== Schizosaccharomyces pombe tcd1, tRNA threonylcarbamoyladenosine dehydratase [O13861] ==

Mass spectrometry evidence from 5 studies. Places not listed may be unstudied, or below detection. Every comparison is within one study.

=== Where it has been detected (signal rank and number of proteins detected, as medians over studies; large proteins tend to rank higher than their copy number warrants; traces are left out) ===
  cultured cells: #850 of 2400 (3 studies, 660 to 1200)

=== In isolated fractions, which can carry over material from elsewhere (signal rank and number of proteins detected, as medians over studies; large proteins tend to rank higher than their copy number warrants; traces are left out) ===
  cultured cells, culture medium: #760 of 2800 (1 study)

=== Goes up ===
  phosphate-free medium for 24 h vs before starvation, in Schizosaccharomyces pombe whole-cell lysates: 1.3×
  phosphate starvation for 12 h vs phosphate-replete medium, in culture medium of Schizosaccharomyces pombe cells grown in defined synthetic medium for 12 h: 1.5× (n=3)

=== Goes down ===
  thiamine (5 h, slp1 repression) vs 0 h, in fission yeast p41-nmt1:slp1 cells grown in EMM: 1.5× (n=4)
  thiamine (6 h, slp1 repression) vs 0 h, in fission yeast p41-nmt1:slp1 cells grown in EMM: 1.6× (n=4)